Danio rerio ube3a Ubiquitin-protein ligase E3A

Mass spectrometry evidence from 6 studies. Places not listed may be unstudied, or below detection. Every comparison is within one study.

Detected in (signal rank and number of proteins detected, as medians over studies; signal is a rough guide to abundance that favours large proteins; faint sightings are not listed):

• PAC2 cells | #1500 of 6400 (1 study)
• sperm | #1300 of 4700 (1 study)
• atrium | #2200 of 5300 (1 study)
• ventricle | #2200 of 5000 (1 study)
• larva | #2500 of 6000 (1 study)
• liver | #2300 of 5200 (1 study)
• larval trunk | #3800 of 5700 (1 study)